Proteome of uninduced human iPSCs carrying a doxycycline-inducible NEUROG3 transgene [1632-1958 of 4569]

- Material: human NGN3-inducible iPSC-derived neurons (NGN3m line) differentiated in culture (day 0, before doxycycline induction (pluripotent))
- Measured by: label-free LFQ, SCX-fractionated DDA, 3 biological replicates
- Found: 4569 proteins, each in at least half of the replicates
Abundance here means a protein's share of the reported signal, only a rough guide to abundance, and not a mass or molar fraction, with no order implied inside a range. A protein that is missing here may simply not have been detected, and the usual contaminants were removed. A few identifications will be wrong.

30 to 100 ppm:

| gene | protein id | description |
| --- | --- | --- |
| AATF | Q9NY61 | Protein AATF |
| ABCF3 | Q9NUQ8 | ATP-binding cassette sub-family F member 3 |
| ACAA1 | P09110 | 3-ketoacyl-CoA thiolase, peroxisomal |
| ACADM | P11310 | Medium-chain specific acyl-CoA dehydrogenase, mitochondrial |
| ACY1 | Q03154 | Aminoacylase-1 |
| ADK | P55263 | Adenosine kinase |
| AFG3L2 | Q9Y4W6 | Mitochondrial inner membrane m-AAA protease component AFG3L2 |
| AK3 | Q9UIJ7 | GTP:AMP phosphotransferase AK3, mitochondrial |
| AKR7A2 | O43488 | Aflatoxin B1 aldehyde reductase member 2 |
| ALDH3A2 | P51648 | Aldehyde dehydrogenase family 3 member A2 |
| ANK3 | Q12955 | Ankyrin-3 |
| AP1G1 | O43747 | AP-1 complex subunit gamma-1 |
| AP2A2 | O94973 | AP-2 complex subunit alpha-2 |
| AP3D1 | O14617 | AP-3 complex subunit delta-1 |
| APOE | P02649 | Apolipoprotein E |
| ARFGAP1 | Q8N6T3 | ADP-ribosylation factor GTPase-activating protein 1 |
| ARHGAP17 | Q68EM7 | Rho GTPase-activating protein 17 |
| ARL6IP4 | Q66PJ3 | ADP-ribosylation factor-like protein 6-interacting protein 4 |
| ARMT1 | Q9H993 | Damage-control phosphatase ARMT1 |
| ARPC5 | O15511 | Actin-related protein 2/3 complex subunit 5 |
| ATAD1 | Q8NBU5 | Outer mitochondrial transmembrane helix translocase |
| ATAD3B | Q5T9A4 | ATPase family AAA domain-containing protein 3B |
| ATG3 | Q9NT62 | Ubiquitin-like-conjugating enzyme ATG3 |
| ATL2 | Q8NHH9 | Atlastin-2 |
| ATXN10 | Q9UBB4 | Ataxin-10 |
| ATXN7L3B | Q96GX2 | Ataxin-7-like protein 3B |
| BAG6 | P46379 | Large proline-rich protein BAG6 |
| BCAT2 | O15382 | Branched-chain-amino-acid aminotransferase, mitochondrial |
| BDH2 | Q9BUT1 | Dehydrogenase/reductase SDR family member 6 |
| BRD3 | Q15059 | Bromodomain-containing protein 3 |
| BUB1B | O60566 | Mitotic checkpoint serine/threonine-protein kinase BUB1 beta |
| BUD31 | P41223 | Protein BUD31 homolog |
| BYSL | Q13895 | Bystin |
| C12orf57 | Q99622 | Protein C10 |
| CARM1 | Q86X55 | Histone-arginine methyltransferase CARM1 |
| CCDC12 | Q8WUD4 | Coiled-coil domain-containing protein 12 |
| CCNA2 | P20248 | Cyclin-A2 |
| CD200 | P41217 | OX-2 membrane glycoprotein |
| CD63 | P08962 | CD63 antigen |
| CDCA7L | Q96GN5 | Cell division cycle-associated 7-like protein |
| CDK11A | Q9UQ88 | Cyclin-dependent kinase 11A |
| CDK13 | Q14004 | Cyclin-dependent kinase 13 |
| CDK9 | P50750 | Cyclin-dependent kinase 9 |
| CGN | Q9P2M7 | Cingulin |
| CGNL1 | Q0VF96 | Cingulin-like protein 1 |
| CHAMP1 | Q96JM3 | Chromosome alignment-maintaining phosphoprotein 1 |
| CHEK1 | O14757 | Serine/threonine-protein kinase Chk1 |
| CHMP1A | Q9HD42 | Charged multivesicular body protein 1a |
| CIAPIN1 | Q6FI81 | Anamorsin |
| CISD1 | Q9NZ45 | CDGSH iron-sulfur domain-containing protein 1 |
| CMAS | Q8NFW8 | N-acylneuraminate cytidylyltransferase |
| CNOT1 | A5YKK6 | CCR4-NOT transcription complex subunit 1 |
| CNPY3 | Q9BT09 | Protein canopy homolog 3 |
| COPS6 | Q7L5N1 | COP9 signalosome complex subunit 6 |
| CORO1B | Q9BR76 | Coronin-1B |
| CPOX | P36551 | Oxygen-dependent coproporphyrinogen-III oxidase, mitochondrial |
| CPSF4 | O95639 | Cleavage and polyadenylation specificity factor subunit 4 |
| CPSF7 | Q8N684 | Cleavage and polyadenylation specificity factor subunit 7 |
| CSRP1 | P21291 | Cysteine and glycine-rich protein 1 |
| CSTF2 | P33240 | Cleavage stimulation factor subunit 2 |
| CUL4A | Q13619 | Cullin-4A |
| CUL4B | Q13620 | Cullin-4B |
| CWC27 | Q6UX04 | Spliceosome-associated protein CWC27 homolog |
| CYP2S1 | Q96SQ9 | Cytochrome P450 2S1 |
| DAG1 | Q14118 | Dystroglycan 1 |
| DBNL | Q9UJU6 | Drebrin-like protein |
| DCAF7 | P61962 | DDB1- and CUL4-associated factor 7 |
| DCTPP1 | Q9H773 | dCTP pyrophosphatase 1 |
| DDAH1 | O94760 | N(G),N(G)-dimethylarginine dimethylaminohydrolase 1 |
| DDI2 | Q5TDH0 | Protein DDI1 homolog 2 |
| DDX20 | Q9UHI6 | Probable ATP-dependent RNA helicase DDX20 |
| DDX28 | Q9NUL7 | Probable ATP-dependent RNA helicase DDX28 |
| DENR | O43583 | Density-regulated protein |
| DHX30 | Q7L2E3 | ATP-dependent RNA helicase DHX30 |
| DIABLO | Q9NR28 | Diablo IAP-binding mitochondrial protein |
| DIMT1 | Q9UNQ2 | Dimethyladenosine transferase |
| DNAJA3 | Q96EY1 | DnaJ homolog subfamily A member 3, mitochondrial |
| DNAJC10 | Q8IXB1 | DnaJ homolog subfamily C member 10 |
| DOCK7 | Q96N67 | Dedicator of cytokinesis protein 7 |
| DTD1 | Q8TEA8 | D-aminoacyl-tRNA deacylase 1 |
| DYNLT1 | P63172 | Dynein light chain Tctex-type 1 |
| ECI2 | O75521 | Enoyl-CoA delta isomerase 2 |
| EDC4 | Q6P2E9 | Enhancer of mRNA-decapping protein 4 |
| EHD1 | Q9H4M9 | EH domain-containing protein 1 |
| EIF4B | P23588 | Eukaryotic translation initiation factor 4B |
| ELOA | Q14241 | Elongin-A |
| EMC2 | Q15006 | ER membrane protein complex subunit 2 |
| EMC7 | Q9NPA0 | Endoplasmic reticulum membrane protein complex subunit 7 |
| EMG1 | Q92979 | Ribosomal RNA small subunit methyltransferase NEP1 |
| EPS15L1 | Q9UBC2 | Epidermal growth factor receptor substrate 15-like 1 |
| ETFB | P38117 | Electron transfer flavoprotein subunit beta |
| EXD2 | Q9NVH0 | Exonuclease 3'-5' domain-containing protein 2 |
| EXOSC10 | Q01780 | Exosome complex component 10 |
| EXOSC9 | Q06265 | Exosome complex component RRP45 |
| FABP7 | O15540 | Fatty acid-binding protein, brain |
| FADS1 | O60427 | Acyl-CoA (8-3)-desaturase |
| FAF1 | Q9UNN5 | FAS-associated factor 1 |
| FAM118B | Q9BPY3 | Protein FAM118B |
| FASTKD2 | Q9NYY8 | FAST kinase domain-containing protein 2, mitochondrial |
| FBLIM1 | Q8WUP2 | Filamin-binding LIM protein 1 |
| FLII | Q13045 | Protein flightless-1 homolog |
| FLNC | Q14315 | Filamin-C |
| FNTA | P49354 | Protein farnesyltransferase/geranylgeranyltransferase type-1 subunit alpha |
| GADD45GIP1 | Q8TAE8 | Large ribosomal subunit protein mL64 |
| GCA | P28676 | Grancalcin |
| GCLC | P48506 | Glutamate--cysteine ligase catalytic subunit |
| GINS3 | Q9BRX5 | DNA replication complex GINS protein PSF3 |
| GLB1 | P16278 | Beta-galactosidase |
| GLG1 | Q92896 | Golgi apparatus protein 1 |
| GLYR1 | Q49A26 | Cytokine-like nuclear factor N-PAC |
| GOSR1 | O95249 | Golgi SNAP receptor complex member 1 |
| GPX8 | Q8TED1 | Probable glutathione peroxidase 8 |
| GTF2E1 | P29083 | General transcription factor IIE subunit 1 |
| GTF3C1 | Q12789 | General transcription factor 3C polypeptide 1 |
| GTF3C2 | Q8WUA4 | General transcription factor 3C polypeptide 2 |
| GTF3C3 | Q9Y5Q9 | General transcription factor 3C polypeptide 3 |
| HBS1L | Q9Y450 | HBS1-like protein |
| HDAC1 | Q13547 | Histone deacetylase 1 |
| HDHD5 | Q9BXW7 | Haloacid dehalogenase-like hydrolase domain-containing 5 |
| HERC5 | Q9UII4 | E3 ISG15--protein ligase HERC5 |
| HINT2 | Q9BX68 | Adenosine 5'-monophosphoramidase HINT2 |
| HM13 | Q8TCT9 | Signal peptide peptidase |
| HP1BP3 | Q5SSJ5 | Heterochromatin protein 1-binding protein 3 |
| HSPA13 | P48723 | Heat shock 70 kDa protein 13 |
| HTATSF1 | O43719 | 17S U2 SnRNP complex component HTATSF1 |
| IARS2 | Q9NSE4 | Isoleucine--tRNA ligase, mitochondrial |
| IGF2R | P11717 | Cation-independent mannose-6-phosphate receptor |
| IMP3 | Q9NV31 | U3 small nucleolar ribonucleoprotein protein IMP3 |
| IRF2BPL | Q9H1B7 | Probable E3 ubiquitin-protein ligase IRF2BPL |
| IST1 | P53990 | IST1 homolog |
| ITGB5 | P18084 | Integrin beta-5 |
| IVD | P26440 | Isovaleryl-CoA dehydrogenase, mitochondrial |
| KDM1A | O60341 | Lysine-specific histone demethylase 1A |
| KIF1A | Q12756 | Kinesin-like protein KIF1A |
| KIF2A | O00139 | Kinesin-like protein KIF2A |
| KIF5B | P33176 | Kinesin-1 heavy chain |
| KLC1 | Q07866 | Kinesin light chain 1 |
| KRR1 | Q13601 | KRR1 small subunit processome component homolog |
| KYAT3 | Q6YP21 | Kynurenine--oxoglutarate transaminase 3 |
| LAMTOR1 | Q6IAA8 | Ragulator complex protein LAMTOR1 |
| LAMTOR2 | Q9Y2Q5 | Ragulator complex protein LAMTOR2 |
| LAS1L | Q9Y4W2 | Ribosomal biogenesis protein LAS1L |
| LBR | Q14739 | Delta(14)-sterol reductase LBR |
| LIN7C | Q9NUP9 | Protein lin-7 homolog C |
| LMAN2 | Q12907 | Vesicular integral-membrane protein VIP36 |
| LRPAP1 | P30533 | Alpha-2-macroglobulin receptor-associated protein |
| LRSAM1 | Q6UWE0 | E3 ubiquitin-protein ligase LRSAM1 |
| LSM1 | O15116 | U6 snRNA-associated Sm-like protein LSm1 |
| LSM12 | Q3MHD2 | Protein LSM12 |
| LSM8 | O95777 | U6 snRNA-associated Sm-like protein LSm8 |
| LUC7L2 | Q9Y383 | Putative RNA-binding protein Luc7-like 2 |
| LUZP1 | Q86V48 | Leucine zipper protein 1 |
| LYPLA1 | O75608 | Acyl-protein thioesterase 1 |
| LYPLA2 | O95372 | Acyl-protein thioesterase 2 |
| MCCC2 | Q9HCC0 | Methylcrotonoyl-CoA carboxylase beta chain, mitochondrial |
| MDC1 | Q14676 | Mediator of DNA damage checkpoint protein 1 |
| MDN1 | Q9NU22 | Midasin |
| ME2 | P23368 | NAD-dependent malic enzyme, mitochondrial |
| METTL13 | Q8N6R0 | eEF1A lysine and N-terminal methyltransferase |
| METTL3 | Q86U44 | N(6)-adenosine-methyltransferase catalytic subunit METTL3 |
| MLH1 | P40692 | DNA mismatch repair protein Mlh1 |
| MRPL1 | Q9BYD6 | Large ribosomal subunit protein uL1m |
| MRPL14 | Q6P1L8 | Large ribosomal subunit protein uL14m |
| MRPL23 | Q16540 | Large ribosomal subunit protein uL23m |
| MRPL3 | P09001 | Large ribosomal subunit protein uL3m |
| MRPL33 | O75394 | Large ribosomal subunit protein bL33m |
| MRPL45 | Q9BRJ2 | Large ribosomal subunit protein mL45 |
| MRPL50 | Q8N5N7 | Large ribosomal subunit protein mL50 |
| MRPS18B | Q9Y676 | Small ribosomal subunit protein mS40 |
| MSI2 | Q96DH6 | RNA-binding protein Musashi homolog 2 |
| MTA3 | Q9BTC8 | Metastasis-associated protein MTA3 |
| MTPAP | Q9NVV4 | Poly(A) RNA polymerase, mitochondrial |
| NACC1 | Q96RE7 | Nucleus accumbens-associated protein 1 |
| NAGK | Q9UJ70 | N-acetyl-D-glucosamine kinase |
| NAPG | Q99747 | Gamma-soluble NSF attachment protein |
| NCAPG | Q9BPX3 | Condensin complex subunit 3 |
| NCAPH | Q15003 | Condensin complex subunit 2 |
| NCSTN | Q92542 | Nicastrin |
| NDUFA2 | O43678 | NADH dehydrogenase [ubiquinone] 1 alpha subcomplex subunit 2 |
| NDUFA9 | Q16795 | NADH dehydrogenase [ubiquinone] 1 alpha subcomplex subunit 9, mitochondrial |
| NDUFB10 | O96000 | NADH dehydrogenase [ubiquinone] 1 beta subcomplex subunit 10 |
| NELFA | Q9H3P2 | Negative elongation factor A |
| NFU1 | Q9UMS0 | NFU1 iron-sulfur cluster scaffold homolog, mitochondrial |
| NHP2 | Q9NX24 | H/ACA ribonucleoprotein complex subunit 2 |
| NOB1 | Q9ULX3 | RNA-binding protein NOB1 |
| NOP14 | P78316 | Nucleolar protein 14 |
| NOP53 | Q9NZM5 | Ribosome biogenesis protein NOP53 |
| NOSIP | Q9Y314 | Nitric oxide synthase-interacting protein |
| NPLOC4 | Q8TAT6 | Nuclear protein localization protein 4 homolog |
| NRBP1 | Q9UHY1 | Nuclear receptor-binding protein |
| NSF | P46459 | Vesicle-fusing ATPase |
| NUDT9 | Q9BW91 | ADP-ribose pyrophosphatase, mitochondrial |
| NUP160 | Q12769 | Nuclear pore complex protein Nup160 |
| NUP54 | Q7Z3B4 | Nucleoporin p54 |
| NUP58 | Q9BVL2 | Nucleoporin p58/p45 |
| NUP88 | Q99567 | Nuclear pore complex protein Nup88 |
| OCLN | Q16625 | Occludin |
| ORC3 | Q9UBD5 | Origin recognition complex subunit 3 |
| ORC4 | O43929 | Origin recognition complex subunit 4 |
| OSBPL8 | Q9BZF1 | Oxysterol-binding protein-related protein 8 |
| OXCT1 | P55809 | Succinyl-CoA:3-ketoacid coenzyme A transferase 1, mitochondrial |
| PALS2 | Q9NZW5 | Protein PALS2 |
| PDCL3 | Q9H2J4 | Phosducin-like protein 3 |
| PDLIM5 | Q96HC4 | PDZ and LIM domain protein 5 |
| PDLIM7 | Q9NR12 | PDZ and LIM domain protein 7 |
| PDS5A | Q29RF7 | Sister chromatid cohesion protein PDS5 homolog A |
| PDXK | O00764 | Pyridoxal kinase |
| PFDN1 | O60925 | Prefoldin subunit 1 |
| PFDN4 | Q9NQP4 | Prefoldin subunit 4 |
| PGM1 | P36871 | Phosphoglucomutase-1 |
| PIH1D1 | Q9NWS0 | PIH1 domain-containing protein 1 |
| PITPNA | Q00169 | Phosphatidylinositol transfer protein alpha isoform |
| PITRM1 | Q5JRX3 | Presequence protease, mitochondrial |
| PLPBP | O94903 | Pyridoxal phosphate homeostasis protein |
| PLS1 | Q14651 | Plastin-1 |
| PMM2 | O15305 | Phosphomannomutase 2 |
| PMPCA | Q10713 | Mitochondrial-processing peptidase subunit alpha |
| POLA1 | P09884 | DNA polymerase alpha catalytic subunit |
| POLD1 | P28340 | DNA polymerase delta catalytic subunit |
| POLR2C | P19387 | DNA-directed RNA polymerase II subunit RPB3 |
| POLR2J/POLR2J3 | P52435 | DNA-directed RNA polymerase II subunit RPB11-a |
| POU2F1 | P14859 | POU domain, class 2, transcription factor 1 |
| PPA2 | Q9H2U2 | Inorganic pyrophosphatase 2, mitochondrial |
| PPIG | Q13427 | Peptidyl-prolyl cis-trans isomerase G |
| PPP2R5C | Q13362 | Serine/threonine-protein phosphatase 2A 56 kDa regulatory subunit gamma isoform |
| PPP2R5D | Q14738 | Serine/threonine-protein phosphatase 2A 56 kDa regulatory subunit delta isoform |
| PPP4C | P60510 | Serine/threonine-protein phosphatase 4 catalytic subunit |
| PRCC | Q92733 | Proline-rich protein PRCC |
| PRP4K | Q13523 | Serine/threonine-protein kinase PRP4 homolog |
| PRPF3 | O43395 | U4/U6 small nuclear ribonucleoprotein Prp3 |
| PRPF31 | Q8WWY3 | U4/U6 small nuclear ribonucleoprotein Prp31 |
| PTBP3 | O95758 | Polypyrimidine tract-binding protein 3 |
| PTCD3 | Q96EY7 | Small ribosomal subunit protein mS39 |
| PTK7 | Q13308 | Inactive tyrosine-protein kinase 7 |
| PTPA | Q15257 | Serine/threonine-protein phosphatase 2A activator |
| PUM1 | Q5T1Z4 | Pumilio homolog 1 |
| PUM3 | Q15397 | Pumilio homolog 3 |
| PYGL | P06737 | Glycogen phosphorylase, liver form |
| RAB35 | Q15286 | Ras-related protein Rab-35 |
| RAB3GAP2 | Q9H2M9 | Rab3 GTPase-activating protein non-catalytic subunit |
| RBBP5 | Q15291 | Retinoblastoma-binding protein 5 |
| RBM26 | A0A087X0H9 | RNA-binding protein 26 |
| RBM27 | Q9P2N5 | RNA-binding protein 27 |
| RBM42 | Q9BTD8 | RNA-binding protein 42 |
| RBPMS | Q93062 | RNA-binding protein with multiple splicing |
| RBPMS2 | Q6ZRY4 | RNA-binding protein with multiple splicing 2 |
| RCN2 | Q14257 | Reticulocalbin-2 |
| RECQL | P46063 | ATP-dependent DNA helicase Q1 |
| RFC2 | P35250 | Replication factor C subunit 2 |
| RFC3 | P40938 | Replication factor C subunit 3 |
| RHEB | Q15382 | GTP-binding protein Rheb |
| RIC8A | Q9NPQ8 | Chaperone Ric-8A |
| RIDA | P52758 | 2-iminobutanoate/2-iminopropanoate deaminase |
| RNF20 | Q5VTR2 | E3 ubiquitin-protein ligase BRE1A |
| RPRD1A | Q96P16 | Regulation of nuclear pre-mRNA domain-containing protein 1A |
| RRM2 | P31350 | Ribonucleoside-diphosphate reductase subunit M2 |
| SACM1L | Q9NTJ5 | Phosphatidylinositol-3-phosphatase SAC1 |
| SAP30BP | Q9UHR5 | SAP30-binding protein |
| SART1 | O43290 | U4/U6.U5 tri-snRNP-associated protein 1 |
| SBDS | Q9Y3A5 | Ribosome maturation protein SBDS |
| SCAMP3 | O14828 | Secretory carrier-associated membrane protein 3 |
| SDCBP | O00560 | Syntenin-1 |
| SEC23A | Q15436 | Protein transport protein Sec23A |
| SEC61G | P60059 | Protein transport protein Sec61 subunit gamma |
| SEH1L | Q96EE3 | Nucleoporin SEH1 |
| SELENOF | O60613 | Selenoprotein F |
| SELENOH | Q8IZQ5 | Selenoprotein H |
| SEPTIN6 | Q14141 | Septin-6 |
| SERPINB9 | P50453 | Serpin B9 |
| SF3B5 | Q9BWJ5 | Splicing factor 3B subunit 5 |
| SFXN1 | Q9H9B4 | Sideroflexin-1 |
| SH3BGRL | O75368 | Adapter SH3BGRL |
| SH3BGRL3 | Q9H299 | SH3 domain-binding glutamic acid-rich-like protein 3 |
| SH3PXD2B | A1X283 | SH3 and PX domain-containing protein 2B |
| SIN3A | Q96ST3 | Paired amphipathic helix protein Sin3a |
| SKA3 | Q8IX90 | Spindle and kinetochore-associated protein 3 |
| SLIRP | Q9GZT3 | SRA stem-loop-interacting RNA-binding protein, mitochondrial |
| SMARCA1 | P28370 | SWI/SNF-related matrix-associated actin-dependent regulator of chromatin subfamily A member 1 |
| SMPDL3B | Q92485 | Acid sphingomyelinase-like phosphodiesterase 3b |
| SNX6 | Q9UNH7 | Sorting nexin-6 |
| SORD | Q00796 | Sorbitol dehydrogenase |
| SPCS3 | P61009 | Signal peptidase complex subunit 3 |
| SRFBP1 | Q8NEF9 | Serum response factor-binding protein 1 |
| SSU72 | Q9NP77 | RNA polymerase II subunit A C-terminal domain phosphatase SSU72 |
| STAT1 | P42224 | Signal transducer and activator of transcription 1-alpha/beta |
| STRN4 | Q9NRL3 | Striatin-4 |
| SWAP70 | Q9UH65 | Switch-associated protein 70 |
| TATDN1 | Q6P1N9 | Deoxyribonuclease TATDN1 |
| TAX1BP3 | O14907 | Tax1-binding protein 3 |
| TBL3 | Q12788 | Transducin beta-like protein 3 |
| THOC1 | Q96FV9 | THO complex subunit 1 |
| THOC2 | Q8NI27 | THO complex subunit 2 |
| TIMM10 | P62072 | Mitochondrial import inner membrane translocase subunit Tim10 |
| TIMM23/TIMM23B | O14925 | Mitochondrial import inner membrane translocase subunit Tim23 |
| TIMM9 | Q9Y5J7 | Mitochondrial import inner membrane translocase subunit Tim9 |
| TLE1 | Q04724 | Transducin-like enhancer protein 1 |
| TMED9 | Q9BVK6 | Transmembrane emp24 domain-containing protein 9 |
| TMT1A | Q9H8H3 | Thiol S-methyltransferase TMT1A |
| TMX3 | Q96JJ7 | Protein disulfide-isomerase TMX3 |
| TP53RK | Q96S44 | EKC/KEOPS complex subunit TP53RK |
| TRIM24 | O15164 | Transcription intermediary factor 1-alpha |
| TRIM25 | Q14258 | E3 ubiquitin/ISG15 ligase TRIM25 |
| TRMT61A | Q96FX7 | tRNA (adenine(58)-N(1))-methyltransferase catalytic subunit TRMT61A |
| TSNAX | Q99598 | Translin-associated protein X |
| TSTD1 | Q8NFU3 | Thiosulfate:glutathione sulfurtransferase |
| TTK | P33981 | Dual specificity protein kinase TTK |
| TWF2 | Q6IBS0 | Twinfilin-2 |
| TXLNA | P40222 | Alpha-taxilin |
| TXNL4A | P83876 | Thioredoxin-like protein 4A |
| UBA6 | A0AVT1 | Ubiquitin-like modifier-activating enzyme 6 |
| UBFD1 | O14562 | Ubiquitin domain-containing protein UBFD1 |
| UBXN7 | O94888 | UBX domain-containing protein 7 |
| UHRF1 | Q96T88 | E3 ubiquitin-protein ligase UHRF1 |
| UNG | P13051 | Uracil-DNA glycosylase |
| USP9X | Q93008 | Ubiquitin carboxyl-terminal hydrolase 9X |
| UTP4 | Q969X6 | U3 small nucleolar RNA-associated protein 4 homolog |
| VPS41 | P49754 | Vacuolar protein sorting-associated protein 41 homolog |
| WDFY1 | Q8IWB7 | WD repeat and FYVE domain-containing protein 1 |
| WDR18 | Q9BV38 | WD repeat-containing protein 18 |
| WDR43 | Q15061 | WD repeat-containing protein 43 |
| WDR75 | Q8IWA0 | WD repeat-containing protein 75 |
| WDR77 | Q9BQA1 | Methylosome protein WDR77 |
| WDR82 | Q6UXN9 | WD repeat-containing protein 82 |
| YTHDF3 | Q7Z739 | YTH domain-containing family protein 3 |
| ZMAT2 | Q96NC0 | Zinc finger matrin-type protein 2 |
| ZMYND8 | A0A087WVZ6 | Zinc finger MYND-type containing 8 |
| ZNF281 | Q9Y2X9 | Zinc finger protein 281 |